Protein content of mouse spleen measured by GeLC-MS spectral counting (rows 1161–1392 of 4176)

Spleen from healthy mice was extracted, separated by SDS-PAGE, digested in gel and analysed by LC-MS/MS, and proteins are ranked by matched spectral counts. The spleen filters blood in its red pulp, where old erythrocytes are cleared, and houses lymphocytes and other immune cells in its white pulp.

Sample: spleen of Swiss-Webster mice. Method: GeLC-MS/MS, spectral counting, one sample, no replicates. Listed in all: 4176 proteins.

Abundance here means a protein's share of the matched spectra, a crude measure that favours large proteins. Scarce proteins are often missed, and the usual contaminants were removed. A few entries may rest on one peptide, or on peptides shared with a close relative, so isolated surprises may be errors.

1161. Rpia (Ribose-5-phosphate isomerase)  0.023%
1162. Sdf2l1 (Stromal cell-derived factor 2-like protein 1)  0.023%
1163. Lgmn (Legumain)  0.023%
1164. Ppp1r7 (Protein phosphatase 1 regulatory subunit 7)  0.023%
1165. Spag9 (C-Jun-amino-terminal kinase-interacting protein 4)  0.023%
1166. Sbno1 (Protein strawberry notch homolog 1)  0.023%
1167. Asna1 (Arsenical pump-driving ATPase)  0.023%
1168. Evl (Ena/VASP-like protein)  0.022%
1169. Dtymk (Thymidylate kinase)  0.022%
1170. Stx7 (Syntaxin-7)  0.022%
1171. Sept1 (septin 1)  0.022%
1172. Acadm (Medium-chain specific acyl-CoA dehydrogenase, mitochondrial)  0.022%
1173. Copg2 (Coatomer subunit gamma-2)  0.022%
1174. Cdc37 (Hsp90 co-chaperone Cdc37)  0.022%
1175. Lrrc47 (Leucine-rich repeat-containing protein 47)  0.022%
1176. Npl (N-acetylneuraminate lyase)  0.022%
1177. Dhx38 (Putative uncharacterized protein)  0.022%
1178. Bod1l (Biorientation of chromosomes in cell division protein 1-like 1)  0.022%
1179. Prpsap2 (Phosphoribosyl pyrophosphate synthase-associated protein 2)  0.022%
1180. Anxa7 (Annexin A7)  0.022%
1181. Decr1 (2,4-dienoyl-CoA reductase [(3E)-enoyl-CoA-producing], mitochondrial)  0.022%
1182. Idh3g (Isocitrate dehydrogenase [NAD] subunit gamma 1, mitochondrial)  0.022%
1183. Dock5 (Dedicator of cytokinesis protein 5)  0.022%
1184. Camk2d (Calcium/calmodulin-dependent protein kinase type II subunit delta)  0.022%
1185. LOC100039355 (Rps16 protein)  0.022%
1186. Prkar2b (cAMP-dependent protein kinase type II-beta regulatory subunit)  0.022%
1187. Gm10159 (40S ribosomal protein S13)  0.022%
1188. Fnbp1 (Formin-binding protein 1)  0.022%
1189. Xrn1 (5'-3' exoribonuclease 1)  0.022%
1190. Sugt1 (Protein SGT1 homolog)  0.022%
1191. Ptrh2 (Peptidyl-tRNA hydrolase 2, mitochondrial)  0.022%
1192. Cope (Coatomer subunit epsilon)  0.022%
1193. Arhgef6 (Rho guanine nucleotide exchange factor 6)  0.022%
1194. Rab18 (Ras-related protein Rab-18)  0.022%
1195. Nup214 (Nuclear pore complex protein Nup214)  0.022%
1196. Prpf19 (Pre-mRNA-processing factor 19)  0.022%
1197. Clptm1 (Putative lipid scramblase CLPTM1)  0.022%
1198. Apoa4 (Apolipoprotein A-IV)  0.022%
1199. Sin3a (Paired amphipathic helix protein Sin3a)  0.022%
1200. Impa1 (Inositol monophosphatase 1)  0.022%
1201. Ube3a (Ubiquitin-protein ligase E3A)  0.022%
1202. Lman2 (Vesicular integral-membrane protein VIP36)  0.022%
1203. Supt16h (FACT complex subunit SPT16)  0.022%
1204. Rnpep (Aminopeptidase B)  0.022%
1205. Mavs (Mitochondrial antiviral-signaling protein)  0.022%
1206. Ppic (Peptidyl-prolyl cis-trans isomerase C)  0.022%
1207. Ube2c (Ubiquitin-conjugating enzyme E2 C)  0.022%
1208. Exoc4 (Exocyst complex component 4)  0.022%
1209. Cnn3 (Calponin-3)  0.022%
1210. Gm6654 (similar to ribosomal protein S26)  0.022%
1211. Arhgef2 (Rho guanine nucleotide exchange factor 2)  0.022%
1212. Xrcc6 (X-ray repair cross-complementing protein 6)  0.022%
1213. Taok3 (Serine/threonine-protein kinase TAO3)  0.022%
1214. Rrp12 (RRP12-like protein)  0.022%
1215. Apoe (Apolipoprotein E)  0.022%
1216. Pik3c3 (Phosphatidylinositol 3-kinase catalytic subunit type 3)  0.022%
1217. Rplp2 (Large ribosomal subunit protein P2)  0.022%
1218. Coro1c (Coronin-1C)  0.021%
1219. Snx3 (Sorting nexin-3)  0.021%
1220. Cpb1 (pancreatic carboxypeptidase B1)  0.021%
1221. Srp54a (Signal recognition particle 54 kDa protein)  0.021%
1222. Lgals3bp (Galectin-3-binding protein)  0.021%
1223. Zw10 (Centromere/kinetochore protein zw10 homolog)  0.021%
1224. Gm8394 (similar to zeta proteasome chain)  0.021%
1225. Cox5a (Cytochrome c oxidase subunit 5A, mitochondrial)  0.021%
1226. Ndufa8 (NADH dehydrogenase [ubiquinone] 1 alpha subcomplex subunit 8)  0.021%
1227. Asl (Argininosuccinate lyase)  0.021%
1228. Gnas (Guanine nucleotide-binding protein G(s) subunit alpha isoforms short)  0.021%
1229. Glul (Glutamine synthetase)  0.021%
1230. Vat1 (Synaptic vesicle membrane protein VAT-1 homolog)  0.021%
1231. Timeless (Protein timeless homolog)  0.021%
1232. Ncaph (Condensin complex subunit 2)  0.021%
1233. Psma7 (Proteasome subunit alpha type-7)  0.021%
1234. Trnt1 (CCA tRNA nucleotidyltransferase 1, mitochondrial)  0.021%
1235. Dnajc8 (DnaJ homolog subfamily C member 8)  0.021%
1236. Gusb (Beta-glucuronidase)  0.021%
1237. Pitpnb (Phosphatidylinositol transfer protein beta isoform)  0.021%
1238. Surf4 (Surfeit locus protein 4)  0.021%
1239. Hint1 (Adenosine 5'-monophosphoramidase HINT1)  0.021%
1240. Git2 (ARF GTPase-activating protein GIT2)  0.021%
1241. Abcc3 (ATP-binding cassette sub-family C member 3)  0.021%
1242. Rnf20 (E3 ubiquitin-protein ligase BRE1A)  0.021%
1243. Glt25d1 (Glycosyltransferase 25 family member 1)  0.021%
1244. Ube2v1 (Ubiquitin-conjugating enzyme E2 variant 1)  0.021%
1245. Pgp (Glycerol-3-phosphate phosphatase)  0.021%
1246. Gstm5 (Glutathione S-transferase Mu 5)  0.021%
1247. LOC100046344 (Nucleoside diphosphate kinase A)  0.021%
1248. Gm9846 (40S ribosomal protein S27)  0.021%
1249. Ccdc22 (Coiled-coil domain-containing protein 22)  0.021%
1250. Tmed10 (Transmembrane emp24 domain-containing protein 10)  0.021%
1251. Fabp5 (Fatty acid-binding protein 5)  0.021%
1252. Rab1b (Ras-related protein Rab-1B)  0.021%
1253. Lypla1 (Acyl-protein thioesterase 1)  0.021%
1254. Elac2 (Zinc phosphodiesterase ELAC protein 2)  0.021%
1255. Etfdh (Electron transfer flavoprotein-ubiquinone oxidoreductase, mitochondrial)  0.021%
1256. Pcyox1 (Prenylcysteine oxidase 1)  0.021%
1257. Aip (AH receptor-interacting protein)  0.021%
1258. Ahsg (Alpha-2-HS-glycoprotein)  0.021%
1259. Fdps (Farnesyl pyrophosphate synthase)  0.021%
1260. Ciapin1 (Anamorsin)  0.021%
1261. Mpo (Myeloperoxidase)  0.021%
1262. Dhrs1 (Dehydrogenase/reductase SDR family member 1)  0.02%
1263. Ap1g2 (AP-1 complex subunit gamma-like 2)  0.02%
1264. Unc93b1 (Protein unc-93 homolog B1)  0.02%
1265. Cul4a (Cullin-4A)  0.02%
1266. Gc (Vitamin D-binding protein)  0.02%
1267. Actl6a (Actin-like protein 6A)  0.02%
1268. Aqr (RNA helicase aquarius)  0.02%
1269. Psma3 (Proteasome subunit alpha type-3)  0.02%
1270. Ikbkb (Inhibitor of nuclear factor kappa-B kinase subunit beta)  0.02%
1271. Sh3bp1 (SH3 domain-binding protein 1)  0.02%
1272. Slc44a2 (Choline transporter-like protein 2)  0.02%
1273. Gsto1 (Glutathione S-transferase omega-1)  0.02%
1274. Cycs (Cytochrome c, somatic)  0.02%
1275. Necap2 (Adaptin ear-binding coat-associated protein 2)  0.02%
1276. Gm4149 (Putative uncharacterized protein)  0.02%
1277. Gstm2 (Glutathione S-transferase Mu 2)  0.02%
1278. Cpt2 (Carnitine O-palmitoyltransferase 2, mitochondrial)  0.02%
1279. M6pr (Cation-dependent mannose-6-phosphate receptor)  0.02%
1280. Lasp1 (LIM and SH3 domain protein 1)  0.02%
1281. Nploc4 (Nuclear protein localization protein 4 homolog)  0.02%
1282. Ssrp1 (FACT complex subunit SSRP1)  0.02%
1283. Dpp4 (Dipeptidyl peptidase 4)  0.02%
1284. Fgd2 (FYVE, RhoGEF and PH domain-containing protein 2)  0.02%
1285. Ints1 (Integrator complex subunit 1)  0.02%
1286. Ctnnd1 (Catenin delta-1)  0.02%
1287. Abcb10 (ATP-binding cassette sub-family B member 10, mitochondrial)  0.02%
1288. Sec22b (Vesicle-trafficking protein SEC22b)  0.02%
1289. Xpot (Exportin-T)  0.02%
1290. Eif4a3 (Eukaryotic initiation factor 4A-III)  0.02%
1291. Isoc1 (Isochorismatase domain-containing protein 1)  0.02%
1292. Clip1 (CAP-Gly domain-containing linker protein 1)  0.02%
1293. Tiprl (TIP41-like protein)  0.02%
1294. Gm10321 (60S ribosomal protein L9)  0.02%
1295. Dopey2 (Protein dopey-2)  0.02%
1296. Pik3ap1 (Phosphoinositide 3-kinase adapter protein 1)  0.02%
1297. Pygl (Glycogen phosphorylase, liver form)  0.02%
1298. Rpl23 (Large ribosomal subunit protein uL14)  0.02%
1299. Anxa11 (Annexin A11)  0.02%
1300. Ampd3 (AMP deaminase 3)  0.02%
1301. Myo1e (Unconventional myosin-Ie)  0.02%
1302. Ranbp1 (Ran-specific GTPase-activating protein)  0.02%
1303. Cbr1 (Carbonyl reductase [NADPH] 1)  0.02%
1304. Cd38 (ADP-ribosyl cyclase/cyclic ADP-ribose hydrolase 1)  0.02%
1305. Smek1 (Serine/threonine-protein phosphatase 4 regulatory subunit 3A)  0.02%
1306. Psmd4 (26S proteasome non-ATPase regulatory subunit 4)  0.02%
1307. Ostf1 (Osteoclast-stimulating factor 1)  0.02%
1308. Cyb5b (Cytochrome b5 type B)  0.02%
1309. Ddx42 (ATP-dependent RNA helicase DDX42)  0.02%
1310. Vps29 (Vacuolar protein sorting-associated protein 29)  0.02%
1311. Gm7263 (similar to Rps15a protein)  0.02%
1312. Rasgrp2 (RAS guanyl-releasing protein 2)  0.02%
1313. Eif3f (Eukaryotic translation initiation factor 3 subunit F)  0.02%
1314. 2700060E02Rik (UPF0568 protein C14orf166 homolog)  0.02%
1315. Snx12 (Sorting nexin-12)  0.02%
1316. Uchl5 (Ubiquitin carboxyl-terminal hydrolase isozyme L5)  0.02%
1317. Ermp1 (Endoplasmic reticulum metallopeptidase 1)  0.02%
1318. Rpl32 (Large ribosomal subunit protein eL32)  0.019%
1319. Itih1 (Inter-alpha-trypsin inhibitor heavy chain H1)  0.019%
1320. Snx1 (Sorting nexin-1)  0.019%
1321. Ppp1cb (Serine/threonine-protein phosphatase PP1-beta catalytic subunit)  0.019%
1322. Ndufb8 (NADH dehydrogenase [ubiquinone] 1 beta subcomplex subunit 8, mitochondrial)  0.019%
1323. Mgll (Monoglyceride lipase)  0.019%
1324. Hdac1 (Histone deacetylase 1)  0.019%
1325. Acadvl (Very long-chain specific acyl-CoA dehydrogenase, mitochondrial)  0.019%
1326. Eef1b2 (Elongation factor 1-beta)  0.019%
1327. Alox12 (Polyunsaturated fatty acid lipoxygenase ALOX12)  0.019%
1328. Ppp2r5a (Serine/threonine-protein phosphatase 2A 56 kDa regulatory subunit alpha isoform)  0.019%
1329. Ywhab (14-3-3 protein beta/alpha)  0.019%
1330. Fhl1 (Four and a half LIM domains protein 1)  0.019%
1331. Gpx4 (Phospholipid hydroperoxide glutathione peroxidase GPX4)  0.019%
1332. 2700029M09Rik (UPF0609 protein C4orf27 homolog)  0.019%
1333. Drg1 (Developmentally-regulated GTP-binding protein 1)  0.019%
1334. Elp2 (Elongator complex protein 2)  0.019%
1335. Gatm (Glycine amidinotransferase, mitochondrial)  0.019%
1336. Gm11223 (similar to Pr22 isoform 1)  0.019%
1337. Cd2ap (CD2-associated protein)  0.019%
1338. Igtp (Immunity-related GTPase family M protein 3)  0.019%
1339. Gga2 (ADP-ribosylation factor-binding protein GGA2)  0.019%
1340. Ddx19a (ATP-dependent RNA helicase DDX19A)  0.019%
1341. Nup160 (Nuclear pore complex protein Nup160)  0.019%
1342. Bcl2l13 (Bcl-2-like protein 13)  0.019%
1343. Ap2m1 (AP-2 complex subunit mu)  0.019%
1344. Gfpt1 (Glutamine--fructose-6-phosphate aminotransferase [isomerizing] 1)  0.019%
1345. 2310001A20Rik (Adipocyte plasma membrane-associated protein)  0.019%
1346. Pdia2 (Protein disulfide-isomerase A2)  0.019%
1347. Ube2k (Ubiquitin-conjugating enzyme E2 K)  0.019%
1348. Dusp3 (Dual specificity protein phosphatase 3)  0.019%
1349. 2310003C23Rik (Protein C20orf11 homolog)  0.019%
1350. Map2k3 (Dual specificity mitogen-activated protein kinase kinase 3)  0.019%
1351. Vapa (Vesicle-associated membrane protein-associated protein A)  0.019%
1352. Spr (Sepiapterin reductase)  0.019%
1353. Acot9 (Acyl-coenzyme A thioesterase 9, mitochondrial)  0.019%
1354. Rpl10a (Large ribosomal subunit protein uL1)  0.019%
1355. Rpl10l (Large ribosomal subunit protein uL16-like)  0.019%
1356. Nub1 (NEDD8 ultimate buster 1)  0.019%
1357. Fam49a (Protein FAM49A)  0.019%
1358. Psmb3 (Proteasome subunit beta type-3)  0.019%
1359. Rab21 (Ras-related protein Rab-21)  0.019%
1360. Gm5121 (similar to ribosomal protein S8 isoform 1)  0.019%
1361. F5 (Coagulation factor V)  0.019%
1362. Lpp (Lipoma-preferred partner homolog)  0.019%
1363. Rnf40 (E3 ubiquitin-protein ligase BRE1B)  0.019%
1364. Serpinb1b (Leukocyte elastase inhibitor B)  0.019%
1365. Ano6 (Anoctamin-6)  0.019%
1366. Galk1 (Galactokinase)  0.019%
1367. Dci (3,2-trans-enoyl-CoA isomerase, mitochondrial)  0.019%
1368. Sdhb (Succinate dehydrogenase [ubiquinone] iron-sulfur subunit, mitochondrial)  0.019%
1369. Inpp5b (Type II inositol 1,4,5-trisphosphate 5-phosphatase)  0.019%
1370. Cd180 (CD180 antigen)  0.019%
1371. Ndufb10 (NADH dehydrogenase [ubiquinone] 1 beta subcomplex subunit 10)  0.019%
1372. Tubb6 (Tubulin beta-6 chain)  0.019%
1373. Ddi2 (Protein DDI1 homolog 2)  0.019%
1374. Ech1 (Delta(3,5)-Delta(2,4)-dienoyl-CoA isomerase, mitochondrial)  0.019%
1375. Psmd14 (26S proteasome non-ATPase regulatory subunit 14)  0.019%
1376. Eraf (Alpha-hemoglobin-stabilizing protein)  0.019%
1377. 4930572J05Rik (UPF0670 protein C8orf55 homolog)  0.019%
1378. Ankrd13a (Ankyrin repeat domain-containing protein 13A)  0.019%
1379. Fcrla (Fc receptor-like A)  0.019%
1380. LOC100044383 (Polyribonucleotide nucleotidyltransferase 1, mitochondrial)  0.018%
1381. Trmt2a (tRNA (uracil-5-)-methyltransferase homolog A)  0.018%
1382. Oxct1 (Succinyl-CoA:3-ketoacid coenzyme A transferase 1, mitochondrial)  0.018%
1383. Gm5805 (similar to 40S ribosomal protein S14 isoform 1)  0.018%
1384. Itga2 (Integrin alpha-2)  0.018%
1385. 5430411K18Rik (UPF0493 protein KIAA1632)  0.018%
1386. Hmgb3 (High mobility group protein B3)  0.018%
1387. C330023M02Rik (TPR repeat-containing protein C12orf30 homolog)  0.018%
1388. Vps26a (Vacuolar protein sorting-associated protein 26A)  0.018%
1389. Ppp6c (Serine/threonine-protein phosphatase 6 catalytic subunit)  0.018%
1390. Gpd1l (Glycerol-3-phosphate dehydrogenase 1-like protein)  0.018%
1391. Aprt (Adenine phosphoribosyltransferase)  0.018%
1392. Scly (Selenocysteine lyase)  0.018%